## Heterogeneous nuclear ribonucleoprotein G isoform 1 (RBMX) in Macaca mulatta

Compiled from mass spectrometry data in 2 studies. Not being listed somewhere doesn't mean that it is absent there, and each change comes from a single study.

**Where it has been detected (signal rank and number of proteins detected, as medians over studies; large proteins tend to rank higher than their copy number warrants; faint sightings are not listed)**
- fallopian tube [rank 400 of 6400 (1 study)]
- pituitary gland [rank 440 of 7200 (1 study)]
- spleen [rank 430 of 6400 (1 study)]
- uterus [rank 470 of 4800 (1 study)]
- lung [rank 570 of 6200 (1 study)]
- adrenal gland [rank 660 of 7100 (1 study)]
- stomach [rank 700 of 6600 (1 study)]
- duodenum [rank 670 of 5900 (1 study)]
- kidney [rank 810 of 5900 (1 study)]
- pancreas [rank 780 of 5300 (1 study)]
- frontal pole [rank 1000 of 6000 (1 study)]
- superior temporal gyrus [rank 1100 of 6000 (1 study)]
- liver [rank 1100 of 4900 (1 study)]
- hypothalamus [rank 1200 of 6100 (1 study)]

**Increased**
- gestation day 135 vs day 85 — albumin-depleted amniotic fluid from pregnant rhesus macaques — 1.8-fold (n=7)
- gestation day 135 vs day 110 — albumin-depleted amniotic fluid from pregnant rhesus macaques — 1.4-fold (n=7)